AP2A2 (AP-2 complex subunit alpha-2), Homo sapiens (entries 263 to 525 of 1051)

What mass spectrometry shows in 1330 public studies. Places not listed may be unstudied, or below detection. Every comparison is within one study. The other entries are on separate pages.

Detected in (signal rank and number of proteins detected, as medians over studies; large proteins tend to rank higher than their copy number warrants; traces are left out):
- THP-1 macrophages: no. 1100 of 4800 (8 studies, middle half 870 to 1400)
- SK-N-BE(2) cells: no. 1300 of 6600 (2 studies, 690 to 1900)
- 1BR3-hTERT cells: no. 1400 of 7400 (1 study)
- liver metastasis: no. 1300 of 7000 (1 study)
- mature monocyte-derived dendritic cells (Homo sapiens with human herpesvirus 2): no. 980 of 3800 (1 study)
- honeycomb cyst airway: no. 940 of 3500 (1 study)
- infrarenal aorta: no. 770 of 2300 (1 study)
- frontal lobe: no. 860 of 3000 (1 study)
- H4 cells: no. 1100 of 5100 (1 study)
- A-498 cells: no. 1200 of 5300 (2 studies, 740 to 1600)
- NCI-H838 cells: no. 890 of 3100 (1 study)
- iPSC-derived neural stem cells: no. 620 of 1500 (1 study)
- appendix: no. 720 of 2000 (1 study)
- melanoma: no. 1400 of 7300 (3 studies, 1000 to 1900)
- iPSC-derived cardiac cells: no. 1300 of 6800 (1 study)
- entorhinal cortex: no. 1100 of 4800 (1 study)
- thymus: no. 890 of 3100 (1 study)
- cortical plate: no. 820 of 2600 (1 study)
- neural stem cells: no. 1500 of 8400 (2 studies, 1200 to 1700)
- CD3+ T cells: no. 900 of 3100 (1 study)
- Huh7 cells (Homo sapiens with SARS coronavirus): no. 1300 of 6500 (1 study)
- GAMG cells: no. 1400 of 7000 (2 studies, 1200 to 1500)
- iPSC-derived astrocytes: no. 1300 of 6800 (3 studies, 500 to 1400)
- menstrual blood-derived mesenchymal stem cells: no. 590 of 1300 (1 study)
- SD-1 cells: no. 1200 of 5700 (1 study)
- BLM cells: no. 1400 of 7700 (1 study)
- bronchial epithelial cells (Homo sapiens with Severe acute respiratory syndrome-related coronavirus): no. 1200 of 5400 (1 study)
- OVCAR-8 cells: no. 1300 of 6000 (3 studies, 780 to 1400)
- hTERT-BJ-5ta fibroblasts: no. 800 of 2300 (1 study)
- fibroblasts: no. 1300 of 5700 (6 studies, 330 to 1500)
- glomeruli: no. 1000 of 4000 (2 studies, 520 to 1600)
- mature monocyte-derived dendritic cells: no. 1000 of 3800 (1 study)
- monocyte-derived mature dendritic cells: no. 1000 of 3900 (1 study)
- iPSC-derived neural stem cells (Homo sapiens with Dengue virus): no. 650 of 1500 (1 study)
- HMC3 cells: no. 1500 of 8200 (1 study)
- OECM-1 cells: no. 1400 of 6700 (1 study)
- iPS cells: no. 1000 of 3800 (4 studies, 560 to 2700)
- peripheral blood AML blasts: no. 1200 of 5500 (1 study)
- visceral adipose tissue: no. 800 of 2300 (3 studies, 420 to 960)
- naive T cells: no. 1200 of 5400 (1 study)
- colon organoids: no. 980 of 3300 (3 studies, 820 to 2000)
- OCI-AML2 cells: no. 1300 of 6100 (1 study)
- myotubes: no. 850 of 2500 (3 studies, 680 to 2000)
- testis: no. 1300 of 5700 (1 study)
- neuroepithelial stem cells: no. 970 of 3200 (1 study)
- HFF-1 cells: no. 1200 of 4700 (4 studies, 790 to 1900)
- Hs 578T cells: no. 1300 of 5600 (2 studies, 900 to 1700)
- SKM-1 cells: no. 1300 of 6000 (1 study)
- SUIT-2.028 cells: no. 710 of 1700 (1 study)
- AsPC-1 cells: no. 1100 of 4000 (3 studies, 1100 to 1300)
- jejunal enterocytes: no. 1300 of 6200 (1 study)
- foreskin fibroblasts: no. 940 of 3000 (3 studies, 860 to 1500)
- NB1 cells: no. 1600 of 8300 (2 studies, 980 to 2200)
- HAP1 cells: no. 1500 of 7100 (11 studies, middle half 1200 to 2000)
- monocyte-derived mature dendritic cells (Homo sapiens with Human alphaherpesvirus 1): no. 1100 of 3900 (1 study)
- iPSC-derived retinal pigment epithelium: no. 1500 of 7600 (1 study)
- HBEC3-KT cells: no. 1200 of 4600 (1 study)
- bone marrow-derived mesenchymal stromal cells: no. 440 of 650 (1 study)
- cultured cancer cells: no. 1600 of 8300 (1 study)
- anterior lens capsule: no. 1300 of 5500 (1 study)
- UT-7 cells: no. 1300 of 5900 (1 study)
- SH-SY5Y cells: no. 1500 of 7100 (15 studies, middle half 1100 to 1700)
- Panc-1 cells: no. 1300 of 5300 (9 studies, middle half 790 to 1400)
- HCCLM3 cells: no. 1300 of 5800 (1 study)
- colorectal cancer organoids: no. 1400 of 6200 (3 studies, 650 to 1900)
- epithelium overlying fibroblastic foci: no. 880 of 2500 (1 study)
- MCF7 and T47D cells: no. 1500 of 7400 (1 study)
- BT-474 cells: no. 1300 of 5800 (4 studies, 520 to 2000)
- dermal lymphatic endothelial cells: no. 1200 of 4600 (1 study)
- aortic endothelial cells: no. 1400 of 6100 (2 studies, 1300 to 1500)
- BE(2)-C cells: no. 1300 of 5400 (2 studies, 1100 to 1500)
- memory T cells: no. 1300 of 5500 (1 study)
- MCF10A cells: no. 1400 of 6000 (8 studies, middle half 1100 to 1600)
- UPMM3 cells: no. 1000 of 3200 (1 study)
- DKFZ-BT66 cells: no. 1400 of 5700 (1 study)
- SKOV3-IP1 cells: no. 1400 of 6300 (1 study)
- A673 cells: no. 1400 of 5900 (2 studies, 950 to 1800)
- pancreatic cancer cells: no. 1400 of 6300 (3 studies, 820 to 2100)
- subcutaneous adipose tissue: no. 1000 of 3100 (4 studies, 540 to 1900)
- myocardium: no. 1400 of 6000 (1 study)
- A549-ACE2 cells: no. 1400 of 5700 (3 studies, 1100 to 1700)
- UPMM2 cells: no. 990 of 3000 (1 study)
- colon submucosa/wall: no. 990 of 3000 (1 study)
- induced pluripotent stem cells: no. 1500 of 7200 (19 studies, middle half 1300 to 2300)
- GSC456 glioblastoma stem cells: no. 1500 of 7000 (1 study)
- KG-1 cells: no. 1400 of 6000 (1 study)
- MCF7-TR cells: no. 650 of 1300 (1 study)
- breast: no. 1200 of 4200 (4 studies, 780 to 1700)
- skin: no. 1100 of 3400 (9 studies, middle half 950 to 1500)
- brown adipocytes: no. 1000 of 3100 (1 study)
- skull: no. 1200 of 4200 (2 studies, 870 to 1500)
- meningioma: no. 730 of 1600 (2 studies, 670 to 800)
- IMR-90 cells: no. 1600 of 7500 (1 study)
- RPE1 cells: no. 1100 of 3800 (4 studies, 870 to 1200)
- mobilized peripheral blood CD34+ cells: no. 1700 of 8300 (1 study)
- pancreatic tumor: no. 1300 of 5100 (4 studies, 720 to 2200)
- blood: no. 1100 of 3400 (1 study)
- HEK293T cells: no. 1300 of 5200 (45 studies, middle half 1100 to 2000)
- SUM159PT cells: no. 1400 of 5600 (5 studies, 390 to 1700)
- alveolar type 2 epithelial cells: no. 940 of 2600 (1 study)
- A549-ACE2 cells (Homo sapiens with Severe acute respiratory syndrome coronavirus 2): no. 1400 of 5700 (3 studies, 1200 to 1700)
- A549-ACE2 cells (Homo sapiens with Severe acute respiratory syndrome-related coronavirus): no. 1400 of 5700 (1 study)
- leukemic stem/progenitor cells: no. 1600 of 7800 (1 study)
- umbilical vein endothelial cells: no. 1200 of 4100 (6 studies, 950 to 1600)
- trophectoderm stem cells: no. 1000 of 3000 (1 study)
- LNCaP cells: no. 1300 of 5000 (8 studies, middle half 1000 to 1500)
- jejunal enteroids: no. 1500 of 6700 (1 study)
- Kasumi-1 cells: no. 1300 of 5000 (2 studies, 1300 to 1400)
- MEL202 R625G-DEG cells: no. 1700 of 7900 (1 study)
- conventional CD4+ T cells: no. 1000 of 3000 (1 study)
- Merkel cell carcinoma xenograft tumor (Homo sapiens with Mus musculus): no. 2000 of 11000 (1 study)
- JJN-3 cells: no. 1800 of 8400 (1 study)
- SiHa cells: no. 720 of 1400 (1 study)
- placenta: no. 760 of 1600 (3 studies, 750 to 910)
- NCH82 cells: no. 970 of 2600 (1 study)
- bone marrow mesenchymal stem cells: no. 1400 of 5500 (2 studies, 1300 to 1600)
- mural thrombus: no. 800 of 1700 (1 study)
- ML-2 cells: no. 1500 of 5800 (1 study)
- teratoma: no. 1100 of 3400 (1 study)
- SW480 and SW620 cells: no. 1200 of 3700 (1 study)
- bile duct: no. 1300 of 4600 (1 study)
- BEAS-2B cells: no. 1400 of 5200 (2 studies, 1300 to 1500)
- BxPC-3 cells: no. 1100 of 3400 (2 studies)
- MM.1S cells: no. 1400 of 5600 (6 studies, 740 to 2800)
- SET-2 cells: no. 1500 of 5900 (1 study)
- T24 cells: no. 1500 of 5700 (3 studies, 890 to 1900)
- OV81.2 cells: no. 1600 of 7200 (1 study)
- lung microvascular endothelial cells: no. 1300 of 4600 (1 study)
- neural progenitor cells: no. 1200 of 4000 (6 studies, 460 to 2100)
- astrocytes (Homo sapiens with Human immunodeficiency virus 1 with Severe acute respiratory syndrome coronavirus 2): no. 1400 of 5600 (1 study)
- pericytes (Homo sapiens with Human immunodeficiency virus 1 with Severe acute respiratory syndrome coronavirus 2): no. 1600 of 6500 (1 study)
- PC-3 cells: no. 1500 of 5800 (10 studies, middle half 1200 to 2000)
- colon: no. 1300 of 4300 (8 studies, middle half 900 to 1500)
- breast tumor: no. 1200 of 4100 (7 studies, 830 to 2300)
- RMG-1 cells: no. 980 of 2500 (1 study)
- KM12 cells: no. 1400 of 5500 (2 studies, 780 to 2100)
- PL-21 cells: no. 1500 of 5700 (1 study)
- hepatocyte spheroids: no. 1100 of 3200 (3 studies, 780 to 1600)
- HFE cells: no. 800 of 1700 (1 study)
- AC16 cells: no. 1600 of 6500 (2 studies, 980 to 2200)
- C-33 A cells: no. 720 of 1400 (1 study)
- skin-derived mast cells: no. 1300 of 4100 (1 study)
- A549 cells (Homo sapiens with Severe acute respiratory syndrome coronavirus 2): no. 1300 of 4100 (4 studies, 910 to 1600)
- amnion: no. 910 of 2100 (1 study)
- primary hepatocytes: no. 1400 of 4900 (3 studies, 1100 to 1500)
- monocytes (Homo sapiens with Zika virus): no. 1100 of 2800 (1 study)
- LUHMES cells: no. 1400 of 4700 (2 studies, 1200 to 1600)
- LNCaP-abl cells: no. 860 of 1900 (1 study)
- pericytes (Homo sapiens with Severe acute respiratory syndrome coronavirus 2): no. 1600 of 6500 (1 study)
- hCMEC/D3 cells: no. 1500 of 5500 (2 studies, 980 to 2000)
- thyroid gland: no. 1300 of 4100 (2 studies, 780 to 1800)
- MDA-MB-468 cells: no. 1500 of 5600 (5 studies, 840 to 1900)
- NT2-D1 cells: no. 1400 of 4800 (1 study)
- colon goblet cells: no. 1700 of 6800 (1 study)
- neuroblastoma cells: no. 1200 of 3800 (1 study)
- CD34+ hematopoietic stem/progenitor cells: no. 1700 of 7000 (1 study)
- stem cell-derived islets: no. 1400 of 4700 (1 study)
- epithelial cells: no. 1100 of 2900 (1 study)
- gastric tumor stroma: no. 800 of 1500 (1 study)
- MKL-1 cells (Homo sapiens with Merkel cell polyomavirus): no. 1300 of 3900 (1 study)
- SK-MEL-147 cells: no. 1800 of 8000 (1 study)
- glioblastoma cells: no. 1200 of 3600 (7 studies, 870 to 1900)
- urinary bladder: no. 1400 of 4600 (1 study)
- EGI-1 cells: no. 1600 of 5800 (1 study)
- SiHa cells (Homo sapiens with Human papillomavirus type 16): no. 1300 of 3900 (1 study)
- U-87 MG cells: no. 1800 of 7400 (3 studies, 1200 to 1800)
- ventricular zone: no. 1000 of 2600 (1 study)
- blood platelets: no. 1200 of 3700 (2 studies, 980 to 1500)
- peripheral blood leukemia cells: no. 1500 of 5600 (3 studies, 1300 to 1900)
- astrocytes (Homo sapiens with Severe acute respiratory syndrome coronavirus 2): no. 1500 of 5600 (1 study)
- regulatory T cells: no. 1100 of 3100 (1 study)
- microglia: no. 1700 of 7200 (1 study)
- cancer cell lines: no. 1700 of 6900 (2 studies, 1100 to 2300)
- U251 cells: no. 1500 of 5400 (3 studies, 1300 to 1500)
- N/TERT keratinocytes: no. 1400 of 4700 (1 study)
- podocytes: no. 1100 of 2700 (2 studies, 880 to 1200)
- OCI-AML3 cells: no. 1500 of 5100 (2 studies, 1100 to 1800)
- dermal interstitial fluid: no. 740 of 1300 (1 study)
- RPTEC/TERT1 cells: no. 1200 of 3300 (2 studies, 1100 to 1300)
- osteoblasts: no. 1800 of 7100 (1 study)
- carotid atherosclerotic plaque: no. 1400 of 4400 (1 study)
- mesenchymal stem cells: no. 1400 of 4800 (4 studies, 1000 to 1500)
- bone marrow reticulocytes: no. 870 of 1700 (1 study)
- olfactory neuroepithelial cells: no. 1100 of 2900 (1 study)
- MKN cells: no. 990 of 2200 (1 study)
- MDA-MB-231 cells: no. 1400 of 4700 (34 studies, middle half 1100 to 1700)
- Jurkat cells: no. 1700 of 6200 (15 studies, middle half 1200 to 1900)
- lens: no. 660 of 980 (1 study)
- PNT1A cells: no. 1500 of 5300 (1 study)
- SIG-M5 cells: no. 1600 of 5800 (1 study)
- glomerulus: no. 910 of 1800 (4 studies, 500 to 1600)
- keratinocytes: no. 1400 of 4100 (6 studies, 1100 to 2600)
- JeKo-1 cells: no. 1600 of 5500 (1 study)
- ALL-SIL cells: no. 1200 of 3300 (1 study)
- A2780 cells: no. 1800 of 7300 (3 studies, 1600 to 2100)
- NP/inner annulus fibrosus: no. 670 of 990 (1 study)
- liver spheroids: no. 1600 of 5900 (1 study)
- LX-2 cells: no. 1800 of 7300 (2 studies, 1400 to 2300)
- CD4+CCR6+ T cells: no. 1500 of 5000 (1 study)
- gastric cancer cell lines: no. 1900 of 7500 (1 study)
- NCI-H2030 cells: no. 1600 of 5600 (2 studies, 1400 to 1800)
- A431 cells: no. 1900 of 7900 (3 studies, 1400 to 2100)
- tumor-associated macrophages: no. 1500 of 4700 (2 studies, 96 to 2800)
- HepAD38 cells: no. 1400 of 4400 (1 study)
- lymph node perfusate: no. 830 of 1500 (1 study)
- left ventricle: no. 1500 of 5000 (3 studies, 1400 to 2000)
- WPMY-1 cells: no. 1200 of 3100 (1 study)
- myospheres: no. 1100 of 2500 (1 study)
- aortic valve: no. 1300 of 3800 (1 study)
- bone marrow mesenchymal progenitor cells: no. 1300 of 3500 (1 study)
- ileum: no. 1300 of 3500 (1 study)
- NCI-H1650 cells: no. 1300 of 3300 (1 study)
- KURAMOCHI cells: no. 1500 of 5100 (1 study)
- HEK293 Flp-In cells: no. 2000 of 8400 (1 study)
- adipose-derived stem cells: no. 1200 of 3100 (1 study)
- muscle-tendon tissue: no. 1200 of 3000 (1 study)
- blood neutrophils: no. 1400 of 3900 (8 studies, middle half 1000 to 1900)
- differentiated SH-SY5Y cells: no. 800 of 1300 (1 study)
- vertebra: no. 1700 of 5700 (1 study)
- cytotrophoblast progenitor cells: no. 1200 of 2900 (1 study)
- H1299 cells: no. 1900 of 7300 (3 studies, 1000 to 2100)
- Huh7 cells: no. 1900 of 7300 (10 studies, middle half 1500 to 2400)
- CD8+ CAR-T cells: no. 1800 of 6400 (1 study)
- 143B cells: no. 1500 of 4500 (1 study)
- granulosa cells: no. 1400 of 4000 (4 studies, 860 to 1600)
- heart left ventricle: no. 1800 of 6800 (2 studies, 1400 to 2200)
- IMR-32 cells: no. 1300 of 3200 (1 study)
- Huh1 cells: no. 1700 of 5900 (2 studies, 490 to 3000)
- Caki-2 cells: no. 1300 of 3300 (1 study)
- bronchial epithelial cells: no. 1500 of 4600 (2 studies, 1200 to 1900)
- small airway: no. 1200 of 2600 (1 study)
- RD cells: no. 2000 of 7700 (2 studies, 1800 to 2100)
- skeletal muscle fibers: no. 1000 of 2000 (1 study)
- OKF6/TERT1 cells: no. 1500 of 4100 (1 study)
- telencephalic organoids: no. 1700 of 5900 (1 study)
- SK-N-SH cells: no. 1300 of 3300 (1 study)
- epidermal keratinocytes: no. 1300 of 3400 (2 studies, 1200 to 1400)
- coronary artery smooth muscle cells: no. 1400 of 3600 (2 studies, 1200 to 1500)
- neural stem cell spheroids: no. 1200 of 2600 (1 study)
- HPAF-II cells: no. 1600 of 4900 (1 study)
- WM239A cells: no. 1900 of 7200 (1 study)
- esophagus: no. 1600 of 4600 (4 studies, 660 to 2100)
- umbilical cord blood: no. 1100 of 2200 (1 study)
- CHLA-266 cells: no. 1200 of 2700 (1 study)
- embryoid bodies: no. 2000 of 7200 (1 study)
- HPNE cells: no. 1600 of 4900 (1 study)
- KGN cells: no. 1500 of 4100 (3 studies, 1200 to 1800)
- HSMM-C3 cells: no. 1500 of 4100 (1 study)
- cardiac fibroblasts: no. 1300 of 3200 (2 studies, 950 to 1700)
- iPSC-derived podocytes: no. 1300 of 3400 (1 study)
- fibroblasts (Homo sapiens with Human betaherpesvirus 5): no. 1900 of 6900 (1 study)
- thyroid: no. 1100 of 2100 (2 studies, 1000 to 1100)
- KM12L4a cells: no. 1700 of 5600 (1 study)
- A1847 cells: no. 1500 of 4400 (1 study)
- LNCaP AI cells: no. 1900 of 6700 (1 study)
- neurons: no. 1800 of 5800 (1 study)
- HEL92.1.7 cells: no. 1800 of 5800 (1 study)
- left atrium: no. 1700 of 5300 (1 study)
- MNT-1 cells: no. 1800 of 5800 (2 studies)
- HepG2 cells: no. 1800 of 6000 (20 studies, middle half 1400 to 2200)
- Caco-2 cells (Homo sapiens with Severe acute respiratory syndrome coronavirus 2): no. 1700 of 5100 (4 studies, 1000 to 2000)
- PLB-985 cells: no. 1800 of 5900 (1 study)
- RC-K8 cells: no. 2100 of 7800 (1 study)